Title: Caenorhabditis elegans Lupus La protein (ssb-1) [O01806]

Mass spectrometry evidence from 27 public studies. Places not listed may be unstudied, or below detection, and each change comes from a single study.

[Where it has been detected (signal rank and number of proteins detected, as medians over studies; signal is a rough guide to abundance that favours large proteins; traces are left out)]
- whole organism  rank 250 of 4000 (6 studies, 160 to 430)
- whole animal  rank 290 of 4700 (4 studies, 190 to 390)
- gonad  rank 260 of 2500 (1 study)
- adult worm  rank 260 of 2100 (1 study)
- embryo  rank 290 of 1900 (1 study)
- whole body  rank 250 of 1200 (5 studies, 220 to 530)
- L4 larva  rank 290 of 1700 (1 study)
- intestine  rank 410 of 2100 (1 study)
- young adult  rank 330 of 1100 (3 studies, 240 to 420)
- whole worm  rank 780 of 1400 (1 study)

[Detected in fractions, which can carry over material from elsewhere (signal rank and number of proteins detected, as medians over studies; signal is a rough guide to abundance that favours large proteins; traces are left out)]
- whole-animal lysate, soluble fraction  rank 200 of 4000 (1 study)
- larva, soluble fraction  rank 230 of 790 (1 study)
- whole-animal lysate, insoluble fraction  rank 550 of 2700 (1 study)
- whole animal, polysomes  rank 620 of 2900 (1 study)
- whole animal, insoluble fraction  rank 980 of 3900 (1 study)

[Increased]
- day 6 vs day 0, wild type, in insoluble protein aggregates from Caenorhabditis elegans: 1.9× (n=3)
- added Sip1 vs no added chaperone, in soluble fraction of lysate from non-synchronized hsp-17 deletion Caenorhabditis elegans heated at 37 °C: 1.6× (n=4)
- added Hsp16.2 vs no added chaperone, in insoluble fraction of lysate from non-synchronized hsp-17 deletion Caenorhabditis elegans heated at 37 °C: 2.4× (n=4)
- 200 µg/mL silica nanoparticles vs water mock control, in whole 4-day-old adult Caenorhabditis elegans EG1285 unc-47p::GFP GABAergic reporter worms: 1.6× (n=6)

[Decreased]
- added Sip1 vs no added chaperone, in insoluble fraction of lysate from non-synchronized hsp-17 deletion Caenorhabditis elegans heated at 37 °C: 4.9× (n=4)

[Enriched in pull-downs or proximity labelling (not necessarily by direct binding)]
- unmodified C RNA bait vs beads only, in streptavidin bead pull-downs from gravid adult Caenorhabditis elegans lysate: quantified only in unmodified C (n=3)
- GCN-1 pull-down vs N2 control, in GFP-Trap pull-downs from Caenorhabditis elegans: 2.3× (n=3)

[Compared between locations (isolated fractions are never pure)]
- gonad vs intestine, tissue pooled from five worms, in Caenorhabditis elegans: 1.5× higher (n=4)
- gonad vs intestine, in Caenorhabditis elegans: 3.5× higher (n=3)